Staphylococcus aureus SAOUHSC_01854 Maebl [Q2G245]

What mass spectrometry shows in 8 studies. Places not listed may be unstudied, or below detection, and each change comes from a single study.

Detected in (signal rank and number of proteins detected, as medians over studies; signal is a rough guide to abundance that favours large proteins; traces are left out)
  cultured cells [rank 450 of 1500 (6 studies, 170 to 1000)]

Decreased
  monensin-resistant mutant 1 vs susceptible parent strain — Staphylococcus aureus USA300 JE2 strains grown in Mueller-Hinton broth — 1.4× (n=2)
  monensin-resistant mutant 2 vs susceptible parent strain — Staphylococcus aureus USA300 JE2 strains grown in Mueller-Hinton broth — 3.2× (n=2)
  monensin-resistant mutant 3 vs susceptible parent strain — Staphylococcus aureus USA300 JE2 strains grown in Mueller-Hinton broth — 1.8× (n=2)
  monensin-resistant mutant 4 vs susceptible parent strain — Staphylococcus aureus USA300 JE2 strains grown in Mueller-Hinton broth — 3.6× (n=2)
  3.13 µM I16 vs DMSO, stationary phase — Staphylococcus aureus NCTC 8325 cultures in stationary growth phase — 1.8× (n=3)

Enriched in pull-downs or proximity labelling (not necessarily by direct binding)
  iBynePOX probe pull-down vs DMSO control pull-down — streptavidin pull-downs of desthiobiotin-clicked proteins from Staphylococcus aureus NCTC 8325 cells — 2.5× (n=3)

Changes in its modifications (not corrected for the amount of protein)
  T16 phosphorylation (Q2G245): stp deletion vs wild type, both at pH 5.5 — Staphylococcus aureus NCTC 8325 cells — 27× higher (n=4)